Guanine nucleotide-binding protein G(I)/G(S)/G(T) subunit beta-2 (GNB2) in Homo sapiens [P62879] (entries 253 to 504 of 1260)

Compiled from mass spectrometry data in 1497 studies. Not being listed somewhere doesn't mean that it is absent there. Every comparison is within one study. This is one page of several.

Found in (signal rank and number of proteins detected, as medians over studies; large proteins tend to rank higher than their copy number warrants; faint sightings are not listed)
* Huh7 cells (Homo sapiens with Zika virus)	#360 of 1800 (1 study)
* CD34+ bone marrow cells	#540 of 4100 (1 study)
* KGN cells	#540 of 4100 (3 studies, 240 to 540)
* Panc-1 cells	#650 of 5900 (7 studies, 310 to 3000)
* AML cells	#640 of 5700 (3 studies, 570 to 1200)
* OCI cells	#460 of 2900 (1 study)
* skin	#420 of 2400 (12 studies, middle half 360 to 630)
* iPSC-derived cortical neurons	#640 of 5500 (2 studies, 78 to 1200)
* intermediate monocytes	#550 of 4100 (1 study)
* RH36 cells	#560 of 4300 (1 study)
* lung fibroblasts on scaffold	#170 of 390 (1 study)
* peripheral blood leukemia cells	#650 of 5600 (3 studies, 260 to 680)
* MOLM-13 cells	#610 of 4800 (4 studies, 360 to 2400)
* pancreatic islets	#600 of 4700 (1 study)
* HFF-1 cells	#600 of 4700 (4 studies, 380 to 840)
* outer annulus fibrosus	#340 of 1500 (1 study)
* SW1710 cells	#440 of 2500 (1 study)
* SNU-387 cells	#700 of 6300 (2 studies, 440 to 960)
* iris	#460 of 2800 (1 study)
* interventricular septum	#650 of 5400 (1 study)
* colon mucosa	#540 of 3700 (4 studies, 340 to 850)
* small airway	#450 of 2600 (1 study)
* A-498 cells	#640 of 5300 (2 studies, 410 to 870)
* endometrial organoids	#290 of 1100 (1 study)
* brain endothelial cells	#810 of 8500 (1 study)
* subcutaneous adipose tissue	#420 of 2200 (3 studies, 130 to 580)
* renal proximal tubular epithelial cells	#770 of 7500 (1 study)
* renal proximal tubular epithelial cells (Homo sapiens with BK polyomavirus)	#770 of 7500 (1 study)
* intestinal epithelial cell monolayers	#660 of 5500 (1 study)
* right atrial appendage	#560 of 3900 (1 study)
* lung endothelial cells	#820 of 8500 (1 study)
* PC-3 cells	#620 of 4900 (8 studies, middle half 500 to 1300)
* infected red blood cells (Plasmodium falciparum with Homo sapiens)	#390 of 1900 (1 study)
* seminal vesicle	#380 of 1800 (1 study)
* HGEK-16 gingival keratinocytes (Homo sapiens with Aggregatibacter actinomycetemcomitans)	#520 of 3300 (1 study)
* coronary artery endothelial cells	#560 of 3900 (4 studies, 470 to 710)
* hTERT-BJ-5ta fibroblasts	#430 of 2300 (1 study)
* WI-38 cells	#450 of 2500 (1 study)
* LN-18 cells	#430 of 2300 (1 study)
* LPS141 cells	#740 of 6600 (1 study)
* glioma stem cells	#660 of 5300 (2 studies, 180 to 1100)
* bone marrow	#400 of 1900 (1 study)
* red blood cells	#210 of 550 (3 studies, 140 to 400)
* right ventricle myocardium	#460 of 2600 (1 study)
* liver sinusoidal endothelial cells	#750 of 6800 (1 study)
* HBLAK cells	#450 of 2400 (1 study)
* lymphoma cell lines	#870 of 9100 (1 study)
* maternal-fetal contact region	#320 of 1200 (1 study)
* hepatic stellate cells	#730 of 6400 (1 study)
* intervertebral disc	#340 of 1400 (1 study)
* AML blasts	#690 of 5800 (2 studies, 340 to 1000)
* platelets	#530 of 3300 (6 studies, 140 to 1900)
* neural progenitor cells	#700 of 5700 (5 studies, 290 to 2500)
* NCI-H1975 cells	#680 of 5500 (2 studies, 510 to 850)
* NCI-H2030 cells	#690 of 5600 (2 studies, 590 to 800)
* gingival fibroblasts (Homo sapiens with Human alphaherpesvirus 1)	#670 of 5200 (1 study)
* bile duct	#280 of 880 (1 study)
* heart	#490 of 2800 (5 studies, 330 to 1100)
* AMO-1 cells	#680 of 5300 (1 study)
* keratinocytes	#600 of 4100 (4 studies, 200 to 1600)
* pluripotent stem cell-derived neurons	#600 of 4100 (1 study)
* CD8+ T cell clones	#500 of 2800 (1 study)
* kidney endothelial cells	#870 of 8500 (1 study)
* coronary artery smooth muscle cells	#570 of 3600 (2 studies, 490 to 650)
* HK-2 cells (Homo sapiens with Severe acute respiratory syndrome coronavirus 2)	#630 of 4300 (1 study)
* SW48 cells	#550 of 3400 (1 study)
* oral squamous cell carcinoma	#650 of 4600 (1 study)
* MD55A3 cells	#840 of 7700 (1 study)
* femoral artery	#580 of 3600 (1 study)
* thyroid	#420 of 1900 (3 studies, 250 to 480)
* honeycomb cyst airway	#570 of 3500 (1 study)
* HaCaT cells	#610 of 3900 (7 studies, 410 to 2400)
* alveoli	#360 of 1400 (1 study)
* diffuse intrinsic pontine glioma cells	#560 of 3300 (1 study)
* iPSC-derived cardiomyocytes	#760 of 6000 (7 studies, 410 to 1300)
* endothelial colony forming cells	#890 of 8300 (1 study)
* dental pulp stem cells	#650 of 4400 (1 study)
* gastric tumor tissue	#380 of 1500 (1 study)
* KCNR cells	#920 of 8700 (1 study)
* colorectal cancer organoids	#540 of 3000 (3 studies, 400 to 940)
* H460 cells	#680 of 4800 (2 studies, 650 to 710)
* sperm	#630 of 4000 (7 studies, 230 to 1500)
* SQ20B cells	#560 of 3200 (1 study)
* EBC-1 cells	#700 of 5000 (2 studies, 550 to 850)
* MV4-11 cells	#800 of 6300 (6 studies, 320 to 2000)
* prostate cancer organoids	#850 of 7100 (1 study)
* A549 cells	#800 of 6300 (26 studies, middle half 600 to 1400)
* HFF-1 cells (Homo sapiens with Human betaherpesvirus 5)	#720 of 5100 (1 study)
* esophagus	#470 of 2100 (5 studies, 260 to 860)
* BT40 cells	#690 of 4600 (1 study)
* breast	#480 of 2300 (6 studies, 270 to 1200)
* MDA-MB-231 cells	#660 of 4200 (35 studies, middle half 520 to 1400)
* Huh1 cells	#780 of 5900 (2 studies, 730 to 830)
* CD8+ T cells	#480 of 2100 (2 studies, 200 to 750)
* alveolar type 2 epithelial cells	#520 of 2600 (1 study)
* coronary artery	#310 of 880 (1 study)
* H4 cells	#740 of 5100 (1 study)
* H292 cells	#430 of 1700 (1 study)
* 1321N1 cells	#1100 of 11000 (1 study)
* NUGC-4 cells	#500 of 2300 (1 study)
* visceral adipose tissue	#500 of 2300 (3 studies, 470 to 530)
* RERF-LC-KJ cells	#600 of 3300 (1 study)
* placenta	#420 of 1600 (3 studies, 300 to 530)
* DKFZ-BT66 cells	#790 of 5700 (1 study)
* HGEK-16 gingival keratinocytes (Homo sapiens with Aggregatibacter aphrophilus with Aggregatibacter actinomycetemcomitans)	#600 of 3300 (1 study)
* pancreatic neuroendocrine neoplasm	#880 of 7000 (1 study)
* Huh7 cells	#880 of 7000 (12 studies, middle half 620 to 1500)
* hTERT RPE-1 cells	#890 of 7100 (3 studies, 640 to 3000)
* LOUCY cells	#640 of 3600 (1 study)
* NP/inner annulus fibrosus	#330 of 990 (1 study)
* HEK293 Flp-In cells	#970 of 8400 (1 study)
* epidermis	#400 of 1400 (4 studies, 320 to 500)
* colon submucosa/wall	#580 of 3000 (1 study)
* Mast97 cells	#990 of 8700 (1 study)
* lateral ganglionic eminence	#300 of 770 (1 study)
* low-grade serous ovarian cancer cells	#620 of 3400 (1 study)
* 3D intestinal model	#350 of 1100 (1 study)
* cartilage	#270 of 620 (1 study)
* MM.1S cells	#800 of 5600 (6 studies, 410 to 2200)
* HGEK-16 gingival keratinocytes	#600 of 3100 (1 study)
* brain parenchyma	#260 of 570 (1 study)
* OCI-AML3 cells	#710 of 4300 (3 studies, 460 to 1700)
* liver	#740 of 4700 (19 studies, middle half 610 to 980)
* N/TERT keratinocytes	#740 of 4700 (1 study)
* MCF10A cells	#630 of 3400 (7 studies, 120 to 1200)
* ACHN cells	#630 of 3400 (1 study)
* internal thoracic artery endothelial cells	#590 of 3000 (1 study)
* urine	#420 of 1500 (8 studies, middle half 350 to 500)
* reticulocytes	#370 of 1200 (1 study)
* NT2 cells	#850 of 6100 (2 studies, 630 to 1100)
* SK-MEL-147 cells	#970 of 8000 (1 study)
* HGEK-16 gingival keratinocytes (Homo sapiens with Aggregatibacter aphrophilus)	#630 of 3300 (1 study)
* aortic endothelial cells	#850 of 6100 (2 studies, 670 to 1000)
* blood	#640 of 3400 (1 study)
* cortical organoids	#760 of 4900 (3 studies, 310 to 1700)
* prefrontal cortex	#770 of 5000 (2 studies, 520 to 1000)
* skeletal muscle fibers	#490 of 2000 (6 studies, 180 to 1500)
* HFFF-TERT fibroblasts (Homo sapiens with human cytomegalovirus)	#840 of 5800 (1 study)
* NCI-H292 cells	#500 of 2000 (1 study)
* pancreatic tumor	#790 of 5100 (4 studies, 520 to 1100)
* naive T cells	#820 of 5400 (1 study)
* H226 cells	#620 of 3100 (1 study)
* ABC-1 cells	#640 of 3300 (1 study)
* A431/CCKBR cells	#660 of 3500 (1 study)
* T cells	#690 of 3900 (6 studies, 300 to 1200)
* anus	#560 of 2600 (1 study)
* 1411H cells	#510 of 2100 (1 study)
* MelJuSo cells	#800 of 5000 (2 studies, 690 to 910)
* HFE cells	#460 of 1700 (1 study)
* JHOC-5 cells	#930 of 6900 (2 studies, 840 to 1000)
* umbilical artery	#250 of 500 (1 study)
* inner annulus fibrosus	#350 of 970 (1 study)
* endometrium	#710 of 4000 (1 study)
* myoblasts	#660 of 3400 (1 study)
* spleen	#650 of 3200 (1 study)
* urothelial cells	#990 of 7500 (1 study)
* 2102Ep cells	#650 of 3200 (1 study)
* skin fibroblasts	#730 of 4100 (7 studies, 400 to 1200)
* colorectal adenoma	#830 of 5200 (2 studies, 630 to 1000)
* DKFZ-BT40 cells	#860 of 5600 (1 study)
* differentiated SH-SY5Y cells	#420 of 1300 (1 study)
* thymus	#640 of 3100 (1 study)
* cardiac organoids	#830 of 5200 (2 studies, 390 to 1300)
* tonsil	#690 of 3600 (2 studies, 650 to 740)
* Flp-In 293 cells	#1000 of 7700 (1 study)
* pancreatic tumor stroma	#510 of 1900 (1 study)
* H1299 cells	#890 of 5900 (2 studies, 650 to 1100)
* metastatic pancreatic ductal adenocarcinoma tumor	#970 of 7000 (1 study)
* HBEC3-KT cells	#790 of 4600 (1 study)
* MEL202 R625G-DEG cells	#1000 of 7900 (1 study)
* SK-N-BE(2) cells	#940 of 6600 (2 studies, 810 to 1100)
* DLD-1 cells	#760 of 4200 (8 studies, middle half 540 to 940)
* iPSC-derived cardiac cells	#970 of 6800 (1 study)
* left atrium	#850 of 5300 (1 study)
* 786-O cells	#550 of 2200 (1 study)
* urinary bladder	#650 of 3100 (2 studies, 220 to 1100)
* midbrain organoids	#780 of 4400 (2 studies, 560 to 1000)
* HAP1 cells	#970 of 6700 (10 studies, middle half 690 to 1300)
* placenta barrier model	#990 of 7000 (1 study)
* A549 cells (Homo sapiens with Influenza B virus)	#880 of 5300 (1 study)
* glomeruli	#760 of 4000 (2 studies, 540 to 970)
* DU145 cells	#950 of 6200 (2 studies, 620 to 1300)
* iPSC-derived midbrain progenitor cells	#980 of 6700 (1 study)
* kidney cortex	#820 of 4600 (2 studies, 650 to 990)
* hepatic progenitor cells	#700 of 3400 (1 study)
* kidney	#670 of 3100 (6 studies, 200 to 2000)
* peripheral blood mononuclear cells	#930 of 5900 (2 studies, 800 to 1100)
* articular chondrocytes	#770 of 4000 (2 studies, 420 to 1100)
* Hs 766T cells	#630 of 2700 (1 study)
* MIA PaCa-2 cells	#880 of 5200 (11 studies, middle half 620 to 1700)
* T24 cells	#800 of 4400 (4 studies, 380 to 1600)
* intracellular in epithelial cells (Pseudomonas aeruginosa with Homo sapiens)	#800 of 4200 (1 study)
* BJ fibroblasts	#610 of 2500 (1 study)
* RPTEC/TERT1 cells	#710 of 3300 (2 studies, 610 to 800)
* pancreatic tumor epithelium	#690 of 3200 (1 study)
* SCC61 cells	#700 of 3300 (1 study)
* melanoma tumor	#640 of 2700 (1 study)
* OMM2.5 cells	#710 of 3400 (1 study)
* lung microvascular endothelial cells	#830 of 4600 (1 study)
* urothelial cells (Homo sapiens with BK polyomavirus)	#1100 of 7500 (1 study)
* THP-1 macrophages	#860 of 4800 (8 studies, middle half 440 to 940)
* WaGa cells (Homo sapiens with Merkel cell polyomavirus)	#800 of 4200 (1 study)
* GAMG cells	#1000 of 7000 (2 studies, 230 to 1800)
* SK-BR-3 cells	#830 of 4500 (2 studies, 430 to 1200)
* THP-1 cells	#860 of 4800 (16 studies, middle half 570 to 1200)
* glioblastoma tumor	#700 of 3100 (1 study)
* chronic lymphocytic leukemia cells	#770 of 3800 (3 studies, 310 to 930)
* MAST109 cells	#1200 of 8700 (1 study)
* primary hepatocytes	#880 of 4900 (3 studies, 720 to 1100)
* CCRF-CEM cells	#760 of 3600 (1 study)
* neuroblastoma cells	#780 of 3800 (1 study)
* MDA-MB-468 cells	#930 of 5400 (4 studies, 210 to 1400)
* A549 cells (Homo sapiens with Severe acute respiratory syndrome coronavirus 2)	#810 of 4100 (4 studies, 390 to 2400)
* GP2d cells	#1000 of 6200 (1 study)
* fibroblasts	#960 of 5700 (4 studies, 190 to 1900)
* H9 embryonic stem cells	#860 of 4600 (1 study)
* BT12 cells	#620 of 2400 (1 study)
* low-density neutrophils	#730 of 3200 (1 study)
* upper respiratory tract swabs (Homo sapiens with Severe acute respiratory syndrome coronavirus 2)	#440 of 1200 (1 study)
* lymph node	#570 of 2000 (1 study)
* 3D intestinal model (Homo sapiens with Entamoeba histolytica)	#450 of 1200 (1 study)
* kidney organoids	#800 of 3800 (2 studies, 770 to 830)
* endothelial cells	#850 of 4300 (1 study)
* anterior lens capsule	#960 of 5500 (1 study)
* MEG-01 cells	#1100 of 7300 (2 studies, 300 to 1900)
* dermis	#510 of 1500 (2 studies, 480 to 540)
* choroid plexus organoids	#1000 of 6300 (1 study)
* pluripotent stem cells	#980 of 5600 (1 study)
* patient-derived tumoroids	#1100 of 6600 (1 study)
* A549-hACE2 cells (Homo sapiens with Severe acute respiratory syndrome coronavirus 2)	#1100 of 6700 (1 study)
* hepatocytes	#810 of 3800 (6 studies, 720 to 1400)
* epithelium overlying fibroblastic foci	#660 of 2500 (1 study)
* trophoblast stem cells	#950 of 5200 (2 studies, 860 to 1000)
* A549-hACE2 cells	#1100 of 6700 (1 study)
* nucleus pulposus	#380 of 830 (1 study)
* bladder cancer cell lines	#920 of 4900 (1 study)
* K562 cells	#1000 of 5900 (21 studies, middle half 750 to 2200)
* HSB-2 cells	#760 of 3300 (1 study)
* SF188 cells	#700 of 2800 (1 study)
* CaOV3 cells	#950 of 5000 (1 study)
* brainstem organoids	#740 of 3000 (1 study)
* cancer-associated fibroblasts	#1100 of 6700 (2 studies, 340 to 1900)
* WPMY-1 cells	#750 of 3100 (1 study)
* SCaBER cells	#1000 of 5400 (1 study)
* cerebral organoids	#1000 of 5400 (9 studies, middle half 570 to 1600)
* hepatocyte-like cells	#780 of 3300 (1 study)
* myoblasts (Homo sapiens with Zika virus)	#780 of 3300 (1 study)
* JSQ-3 cells	#780 of 3300 (1 study)
* ECRF24 cells	#790 of 3300 (1 study)
* SCC-25 cells	#780 of 3300 (1 study)
* NCI-H838 cells	#770 of 3100 (1 study)
* testicular peritubular cells	#470 of 1200 (1 study)